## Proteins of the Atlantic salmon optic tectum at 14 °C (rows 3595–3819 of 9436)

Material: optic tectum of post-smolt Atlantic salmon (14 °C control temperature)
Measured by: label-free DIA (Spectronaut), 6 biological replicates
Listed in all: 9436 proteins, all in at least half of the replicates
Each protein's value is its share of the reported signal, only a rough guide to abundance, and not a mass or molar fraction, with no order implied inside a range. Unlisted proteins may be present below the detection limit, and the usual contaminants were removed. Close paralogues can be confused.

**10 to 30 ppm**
6-phosphogluconolactonase (6PGL) [B9EPN0]
Abhydrolase domain-containing protein 14A isoform X1 (abhea) [A0A1S3P5P6]
Proline-rich AKT1 substrate 1 (AKTS1) [C0HAV4]
AP complex subunit sigma (ap2s1) [A0A1S3SX49]
ADP-ribosylation factor-like protein 2-binding protein (AR2BP) [B5XGI3]
Actin-related protein 3 (ARP3) [C0HBE5]
Calsequestrin (CASQ1) [B5X2S7]
Vacuolar fusion protein CCZ1 homolog isoform X1 (ccz1) [A0A1S3Q727]
CG057 protein isoform X1 (cg057) [A0A1S3PL44]
creatine kinase (ckm1) [B5DGN9]
Carboxymethylenebutenolidase homolog (cmbl) [A0A1S3QB19]
Coatomer subunit beta (COPB) [B5X3S5]
Casein kinase II subunit alpha' isoform X1 (csnk2a2) [A0A1S3KML5]
Derlin (DERL1) [B5X336]
Dynein light chain roadblock (DLRB2) [B5XG89]
Dynein heavy chain 9, axonemal (dnah9) [A0A1S3Q6H3]
D-aminoacyl-tRNA deacylase (DTD1) [B5X698]
Dynein light chain Tctex-type 3 isoform X1 (dynlt3) [A0A1S3PPU0]
Ras GTPase-activating protein-binding protein 1 (G3BP2) [B5X4A8]
Non-lysosomal glucosylceramidase (gba2) [A0A1S3N887]
HBS1-like protein (HBS1L) [B5X3F5]
Guanosine-3',5'-bis(Diphosphate) 3'-pyrophosphohydrolase MESH1-like (HDDC3) [B5XA02]
Beta-hexosaminidase (hexb) [A0A1S3KXI5]
Hyaluronan and proteoglycan link protein 4 (HPLN4) [B5X4A6]
Estradiol 17-beta-dehydrogenase 8 (HSD17B8) [A7KIJ0]
Interleukin enhancer-binding factor 2 homolog (ILF2) [B5X2K6]
Interleukin enhancer-binding factor 3 homolog isoform X2 (ilf3) [A0A1S3S436]
guanylate kinase (KGUA) [B5X4R6]
Lamina-associated polypeptide 2 isoform beta (LAP2) [B5X3U8]
Leucine carboxyl methyltransferase 1 (LCMT1) [B5XFK5]
S100 calcium binding protein V2-like (LOC100196669) [B5DGJ9]
Actin-related protein 2/3 complex subunit 5 (LOC106560562) [A0A1S3KL27]
Contactin-associated protein-like 4 (LOC106561104) [A0A1S3KND4]
Cytoskeleton-associated protein 5-like isoform X1 (LOC106561606) [A0A1S3KSB8]
Transmembrane protein 263-like (LOC106561613) [A0A1S3KR84]
NEDD8-activating enzyme E1 regulatory subunit (LOC106561978) [A0A1S3KTD2]
Solute carrier family 25 member 46 (LOC106562119) [A0A1S3KU23]
Diphosphomevalonate decarboxylase (LOC106562275) [A0A1S3KUY7]
Kv channel-interacting protein 1-like isoform X1 (LOC106563177) [A0A1S3KZ68]
Serine/threonine-protein phosphatase 2A 55 kDa regulatory subunit B (LOC106563219) [A0A1S3KZG4]
Protein PBDC1-like (LOC106563398) [A0A1S3L1F6]
Metabotropic glutamate receptor 5-like (LOC106563943) [A0A1S3L4B4]
Lysosomal alpha-glucosidase-like (LOC106564132) [A0A1S3L3T5]
Coiled-coil and C2 domain-containing protein 1A-like (LOC106564250) [A0A1S3L4R1]
Protein phosphatase 1 regulatory subunit 29-like (LOC106564442) [A0A1S3L503]
Aminopeptidase (LOC106564746) [A0A1S3L7T3]
Regulatory-associated protein of mTOR-like isoform X1 (LOC106564921) [A0A1S3L7W8]
Phosphatidylinositol 5-phosphate 4-kinase type-2 gamma-like (LOC106565451) [A0A1S3LAU7]
Rootletin-like isoform X1 (LOC106565640) [A0A1S3LC76]
Voltage-dependent calcium channel subunit alpha-2/delta-2-like (LOC106565984) [A0A1S3LF94]
RNA helicase (LOC106566108) [A0A1S3LFX6]
Breakpoint cluster region protein-like isoform X1 (LOC106566295) [A0A1S3LFE2]
Protein-L-isoaspartate O-methyltransferase domain-containing protein 2-like isoform X1 (LOC106566824) [A0A1S3LII3]
V-type proton ATPase subunit S1-like (LOC106567107) [A0A1S3LKI9]
Inactive dipeptidyl peptidase 10-like isoform X1 (LOC106567174) [A0A1S3LL01]
WD repeat-containing protein 13-like (LOC106567242) [A0A1S3LLC8]
diphosphoinositol-polyphosphate diphosphatase (LOC106567294) [A0A1S3LM04]
Transcription elongation regulator 1-like isoform X1 (LOC106567443) [A0A1S3LNR0]
Gamma-aminobutyric acid receptor subunit alpha-6-like (LOC106567506) [A0A1S3LMV2]
Phosphatidylinositol-binding clathrin assembly protein-like isoform X1 (LOC106567535) [A0A1S3LNF3]
Rho GTPase-activating protein 35-like isoform X1 (LOC106567838) [A0A1S3LQ37]
Flotillin (LOC106567991) [A0A1S3LRH4]
A-kinase anchor protein 2-like (LOC106568580) [A0A1S3LUG5]
Hypoxanthine-guanine phosphoribosyltransferase-like isoform X2 (LOC106569196) [A0A1S3LXZ8]
Receptor-type tyrosine-protein phosphatase F-like (LOC106569653) [A0A1S3M1G4]
Sorting nexin-27-like isoform X1 (LOC106570098) [A0A1S3M2X8]
Protein SCAI-like isoform X1 (LOC106570398) [A0A1S3M500]
Engulfment and cell motility protein 1-like isoform X1 (LOC106570440) [A0A1S3M4Z2]
Tubulointerstitial nephritis antigen-like (LOC106570498) [A0A1S3M5Y5]
SLIT-ROBO Rho GTPase-activating protein 3-like isoform X2 (LOC106570596) [A0A1S3M5I4]
Sorting nexin-13-like (LOC106570616) [A0A1S3M6G1]
Gamma-aminobutyric acid type B receptor subunit 1-like (LOC106570681) [A0A1S3M6N5]
E3 UFM1-protein ligase 1 (LOC106571328) [A0A1S3M974]
Golgi-associated PDZ and coiled-coil motif-containing protein-like isoform X1 (LOC106571388) [A0A1S3MA91]
CAD protein (LOC106571444) [A0A1S3MA18]
WD repeat-containing protein 26 isoform X1 (LOC106571480) [A0A1S3MAL4]
Uridine diphosphate glucose pyrophosphatase-like (LOC106571713) [A0A1S3MBK4]
small monomeric GTPase (LOC106572338) [A0A1S3MF97]
Serine/threonine-protein phosphatase (LOC106572628) [A0A1S3MHU4]
Malonyl-CoA decarboxylase, mitochondrial-like (LOC106573701) [A0A1S3MMQ9]
phosphatidylinositol-3,4-bisphosphate 4-phosphatase (LOC106574620) [A0A1S3MSF5]
Mitotic checkpoint protein BUB3 isoform X1 (LOC106575478) [A0A1S3MXJ1]
Myotrophin (LOC106576424) [A0A1S3N0W7]
Protein arginine N-methyltransferase 8-B-like (LOC106576486) [A0A1S3N1G5]
Plexin-B2-like (LOC106576598) [A0A1S3N1G1]
BRISC complex subunit Abro1-like isoform X1 (LOC106577039) [A0A1S3N420]
Calcium-activated potassium channel subunit alpha-1 (LOC106577193) [A0A1S3N4V2]
DNA-directed RNA polymerase subunit (LOC106577550) [A0A1S3N6M0]
Purine nucleoside phosphorylase (LOC106578021) [A0A1S3N978]
Rho GTPase-activating protein 33-like isoform X1 (LOC106578439) [A0A1S3NC63]
DnaJ homolog subfamily C member 13-like isoform X1 (LOC106578659) [A0A1S3ND54]
Lethal(2) giant larvae protein homolog 2-like (LOC106578897) [A0A1S3NDX2]
Uncharacterized protein LOC106579284 isoform X1 (LOC106579284) [A0A1S3NH20]
Endonuclease domain-containing 1 protein-like (LOC106579786) [A0A1S3NJR0]
AP2-associated protein kinase 1-like isoform X1 (LOC106579842) [A0A1S3NK54]
Guanine nucleotide-binding protein G(Q) subunit alpha-like (LOC106580086) [A0A1S3NLA7]
Mitochondrial import inner membrane translocase subunit TIM50 (LOC106580763) [A0A1S3NQC1]
Alpha-2-macroglobulin-like (LOC106580937) [A0A1S3NRC3]
Uncharacterized protein isoform X1 (LOC106581121) [A0A1S3NSH8]
Uridine 5'-monophosphate synthase (LOC106581832) [A0A1S3NWF6]
Dynactin subunit 2 isoform X1 (LOC106582665) [A0A1S3P1K2]
Bcl-2-like protein 1 (LOC106582883) [A0A1S3P326]
Guanine nucleotide exchange factor MSS4-like (LOC106583260) [A0A1S3P545]
Calsyntenin-3-like (LOC106583354) [A0A1S3P5X4]
Butyrophilin-like protein 2 isoform X1 (LOC106583397) [A0A1S3P5W0]
C-Jun-amino-terminal kinase-interacting protein 3-like isoform X1 (LOC106583929) [A0A1S3P907]
Ubiquinone biosynthesis O-methyltransferase, mitochondrial (LOC106584027) [A0A1S3P9K8]
Prolactin regulatory element-binding protein-like isoform X2 (LOC106584151) [A0A1S3PA96]
Trafficking protein particle complex subunit 8-like isoform X1 (LOC106584195) [A0A1S3PAT4]
Calreticulin (LOC106584323) [A0A1S3PBB6]
Glypican-1-like (LOC106584349) [A0A1S3PBT8]
Histidine triad nucleotide-binding protein 2, mitochondrial (LOC106585387) [A0A1S3PHY6]
Plakophilin-4-like isoform X1 (LOC106586174) [A0A1S3PLN9]
Rab3 GTPase-activating protein catalytic subunit (LOC106586310) [A0A1S3PNS0]
Neuroblast differentiation-associated protein AHNAK-like (LOC106586451) [A0A1S3PNQ0]
phosphatidylinositol-3,4-bisphosphate 4-phosphatase (LOC106586779) [A0A1S3PQC0]
Mitochondrial glycine transporter (LOC106586953) [A0A1S3PRD3]
Liprin-alpha-1-like isoform X2 (LOC106587739) [A0A1S3PVX1]
Vacuolar protein sorting-associated protein 45-like (LOC106588336) [A0A1S3PYA2]
3-oxoacyl-[acyl-carrier-protein] synthase (LOC106588673) [A0A1S3Q0B3]
Protein mono-ADP-ribosyltransferase PARP9 isoform X1 (LOC106589450) [A0A1S3Q4S2]
Tripartite motif-containing protein 65-like (LOC106589467) [A0A1S3Q4R0]
Leukocyte elastase inhibitor-like (LOC106590292) [A0A1S3Q9J0]
ATP-binding cassette sub-family D member 3 (LOC106590647) [A0A1S3QB87]
epsin-2-like (LOC106591320) [A0A1S3QDD3]
Probable N-acetyltransferase camello (LOC106591868) [A0A1S3QFR8]
Coronin-7-like (LOC106592875) [A0A1S3QIU6]
Histone-arginine methyltransferase CARM1 (LOC106592975) [A0A1S3QJ49]
protein-tyrosine-phosphatase (LOC106593735) [A0A1S3QLF5]
Potassium voltage-gated channel subfamily A member 2-like (LOC106594880) [A0A1S3QQR7]
Lethal(2) giant larvae protein homolog 1-like (LOC106596019) [A0A1S3QRY8]
Mitochondrial fission factor (LOC106598202) [A0A1S3QXC0]
Polypyrimidine tract-binding protein 2-like isoform X1 (LOC106599136) [A0A1S3R1V1]
Epidermal retinol dehydrogenase 2-like isoform X2 (LOC106599159) [A0A1S3R065]
Aspartyl/asparaginyl beta-hydroxylase-like isoform X1 (LOC106599166) [A0A1S3R0T5]
Glypican-1-like (LOC106599530) [A0A1S3R1Q0]
Catenin alpha-1-like (LOC106599912) [A0A1S3R303]
Rap guanine nucleotide exchange factor 4-like isoform X1 (LOC106600087) [A0A1S3R4Y5]
Serine/threonine-protein phosphatase (LOC106600722) [A0A1S3R7P0]
Collagen alpha-1(I) chain-like (LOC106600852) [A0A1S3R8F9]
Sulfurtransferase (LOC106600884) [A0A1S3R8M5]
RNA helicase (LOC106601225) [A0A1S3RAH4]
Noelin-2-like isoform X1 (LOC106601278) [A0A1S3RAS8]
Thioredoxin, mitochondrial-like isoform X1 (LOC106601338) [A0A1S3R9B0]
Hemogen-like (LOC106602333) [A0A1S3RF21]
Uncharacterized protein LOC106602888 (LOC106602888) [A0A1S3RGA0]
Putative monooxygenase p33MONOX (LOC106602919) [A0A1S3RGP5]
XK-related protein (LOC106603195) [A0A1S3RI54]
MICOS complex subunit (LOC106603323) [A0A1S3RJ80]
Membrane-associated progesterone receptor component 1-like (LOC106603476) [A0A1S3RKB2]
Cullin-5-like isoform X1 (LOC106603716) [A0A1S3RN14]
Ribonucloprotein (LOC106603897) [A0A1S3RMT7]
Rabankyrin-5-like isoform X1 (LOC106603930) [A0A1S3RN10]
Glutamate receptor 1-like (LOC106604348) [A0A1S3RPV1]
Electron transfer flavoprotein-ubiquinone oxidoreductase (LOC106604511) [A0A1S3RQQ9]
Cytochrome P450 4B1-like isoform X1 (LOC106605105) [A0A1S3RUD3]
SE-cephalotoxin-like isoform X1 (LOC106605295) [A0A1S3RWJ1]
SWI/SNF complex subunit SMARCC1-like isoform X1 (LOC106605342) [A0A1S3RWR3]
Dynactin subunit 3-like (LOC106605350) [A0A1S3RVN5]
Endonuclease domain-containing 1 protein-like (LOC106605405) [A0A1S3RW31]
Basal cell adhesion molecule-like isoform X1 (LOC106605682) [A0A1S3RYP0]
Complement C4-like (LOC106605920) [A0A1S3RYT8]
ethanolamine-phosphate cytidylyltransferase (LOC106606425) [A0A1S3S0W3]
F-box/WD repeat-containing protein 9-like (LOC106606463) [A0A1S3S1T9]
Mitochondrial Rho GTPase (LOC106606570) [A0A1S3S2A6]
Ezrin-like (LOC106607585) [A0A1S3S723]
Laminin subunit alpha-4-like (LOC106607733) [A0A1S3S809]
1-phosphatidylinositol 4,5-bisphosphate phosphodiesterase beta-1-like (LOC106608052) [A0A1S3SA32]
Gephyrin-like isoform X1 (LOC106608213) [A0A1S3SAX2]
Branchpoint-bridging protein (LOC106608594) [A0A1S3SCN0]
Fragile X mental retardation syndrome-related protein 1-like isoform X1 (LOC106608729) [A0A1S3SD84]
Pleiotrophin-like (LOC106609498) [A0A1S3SHN4]
Ninjurin-2-like (LOC106609835) [A0A1S3SJ07]
Hydroxymethylglutaryl-CoA lyase, mitochondrial (LOC106610807) [A0A1S3SNG0]
Syntaxin-binding protein 6-like isoform X1 (LOC106611118) [A0A1S3SQ56]
Multifunctional fusion protein (LOC106611384) [A0A1S3SRP9]
ATP-binding cassette sub-family A member 1-like (LOC106611642) [A0A1S3ST70]
Ras-related protein Rab-33B-like (LOC106611777) [A0A1S3STZ5]
Glutamate receptor (LOC106612181) [A0A1S3SW91]
High mobility group-T protein-like isoform X1 (LOC106612439) [A0A1S3SXH2]
SUMO-activating enzyme subunit 1-like (LOC106612594) [A0A1S3SYE1]
Dystonin-like isoform X1 (LOC106612695) [A0A1S3SZ28]
Ribosome maturation protein SBDS (LOC106612818) [A0A1S3SZQ1]
CD166 antigen homolog A-like isoform X1 (LOC106613009) [A0A1S3T126]
Aldehyde dehydrogenase (LOC106613311) [A0A1S3T2S1]
Elongation factor 2-like isoform X2 (LOC106613766) [A0A1S3T5F4]
vesicle-fusing ATPase (LOC106613859) [A0A1S3T604]
U6 snRNA-associated Sm-like protein LSm4 (LSM4) [B5XCV6]
palmitoyl-protein hydrolase (LYPL1) [B5XCN2]
Neuropilin (nrp2) [A0A1S3MUC5]
Otoferlin isoform X1 (otof) [A0A1S3MBV1]
Phosducin-like protein isoform X1 (pdcl) [A0A1S3KKM7]
Parkinson disease 7 domain-containing protein 1 isoform X1 (pddc1) [A0A1S3KSJ6]
Pleckstrin homology domain-containing family A member 1 isoform X1 (pkha1) [A0A1S3Q308]
Lysophosphatidic acid phosphatase type 6 (PPA6) [B5X0X7]
Phosphopantothenate--cysteine ligase isoform X1 (ppcs) [A0A1S3P2B2]
Protein phosphatase methylesterase 1 (PPME1) [B5X315]
Serine/threonine-protein phosphatase 6 regulatory subunit 2 isoform X1 (ppp6r2) [A0A1S3KP94]
Proteasome subunit alpha type (PSA2) [B5X5N7]
26S proteasome non-ATPase regulatory subunit 10 (PSD10) [B5XAC9]
26S proteasome non-ATPase regulatory subunit 5 (psmd5) [A0A1S3KKW8]
Proteasome assembly chaperone 1 (PSMG1) [B5X449]
Member RAS oncogene family (rab5a1) [B5DFU8]
mRNA export factor isoform X1 (rae1) [A0A1S3LHW2]
small monomeric GTPase (RAP2C) [C0HB56]
Rho-related GTP-binding protein RhoB (RHOB) [B5X4G5]
60S ribosomal protein L35a (RL35A) [C0H7D2]
Heterogeneous nuclear ribonucleoprotein A1 isoform X1 (roa1) [A0A1S3LJD4]
DNA-directed RNA polymerase subunit beta (RPB2) [C0HA74]
60S ribosomal protein L27a (rpl27a) [M4V3H3]
U1 small nuclear ribonucleoprotein C (RU1C) [B5XBE7]
RWD domain-containing protein 1 (RWDD1) [B9ENR0]
Protein transport protein Sec61 subunit beta (SC61B) [B5XE87]
Septin (SEPT2) [B5X499]
NAD-dependent protein deacylase sirtuin-5, mitochondrial (sirt5) [A0A1S3P9Z8]
Serine/arginine-rich splicing factor 7 isoform X1 (srsf7) [A0A1S3L6Q4]
StAR-related lipid transfer protein 4 (stard4) [A0A1S3LQ20]
Surfeit locus protein 4 (SURF4) [B5X2A8]
Synemin (synm) [A0A1S3KLR2]
Mitochondrial import inner membrane translocase subunit TIM23 (TIM23) [B5X184]
Tetratricopeptide repeat protein 15 (TTC15) [C0H8S3]
ubiquitinyl hydrolase 1 (vcpip1) [A0A1S3LWU5]
Vacuolar protein sorting-associated protein 11 homolog (vps11) [A0A1S3LNT7]
Vacuolar protein sorting-associated protein 13C (vps13c) [A0A1S3PWS6]
Zyxin isoform X1 (zyx) [A0A1S3MY21]